## Chlorocebus sabaeus Multifunctional methyltransferase subunit TRM112-like protein (A0A0D9R4B8)

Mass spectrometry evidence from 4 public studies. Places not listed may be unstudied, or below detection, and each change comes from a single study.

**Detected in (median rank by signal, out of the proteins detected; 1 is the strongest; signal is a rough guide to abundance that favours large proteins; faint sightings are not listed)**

* COS-7 cells [no. 810 of 7900 (1 study)]
* Vero E6 cells (Chlorocebus sabaeus with Severe acute respiratory syndrome coronavirus 2) [no. 1500 of 4400 (3 studies, 1400 to 2000)]
* Vero E6 cells [no. 2200 of 6100 (1 study)]